# Rattus norvegicus Taf10 (Transcription initiation factor TFIID subunit 10) [B4F7B2]

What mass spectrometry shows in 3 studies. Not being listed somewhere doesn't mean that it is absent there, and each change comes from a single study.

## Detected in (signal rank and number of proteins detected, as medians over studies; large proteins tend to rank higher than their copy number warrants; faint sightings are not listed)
thymus: #1800 of 3800 (1 study)
neurointermediate lobe of pituitary: #4200 of 7000 (1 study)

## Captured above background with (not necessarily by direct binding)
AKAP2 immunoprecipitation vs control IgG — anti-AKAP2 immunoprecipitations from primary rat cardiac fibroblasts — quantified only in AKAP2 IP (n=3)